Probable pectinesterase/pectinesterase inhibitor 41 (PME41), Arabidopsis thaliana

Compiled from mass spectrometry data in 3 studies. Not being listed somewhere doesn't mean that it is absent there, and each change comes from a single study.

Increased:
- leaves of 28-day-old Arabidopsis thaliana plants | pNHP1 line vs wild type | 7x (n=3)
- leaves of 28-day-old Arabidopsis thaliana plants | pNHP2 line vs wild type | 7.4x (n=3)
- seedlings of Arabidopsis thaliana Col-0 | 150 mM NaCl for 2 days vs untreated, in Col-0 | quantified only in Col-0 salt (n=3)
- Arabidopsis thaliana Col-0 plants | carbon starvation vs control with carbon | 2.7x (n=4)

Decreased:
- Arabidopsis thaliana Col-0 plants | nitrogen starvation vs control with nitrogen | quantified only in control (n=4)
- Arabidopsis thaliana plants | nitrogen starvation vs control with nitrogen, in atg5 knockout | quantified only in atg5 control (n=4)